# Drosophila melanogaster Dmel\CG17549 (Uncharacterized protein, isoform B) [Q0E8P1]

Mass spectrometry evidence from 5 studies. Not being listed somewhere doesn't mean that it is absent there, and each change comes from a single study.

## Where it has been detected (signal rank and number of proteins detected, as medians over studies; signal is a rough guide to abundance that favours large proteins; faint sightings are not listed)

prepupa [rank 1900 of 6900 (1 study)]
head [rank 1800 of 5300 (3 studies, 1600 to 1900)]
testis [rank 2100 of 5700 (1 study)]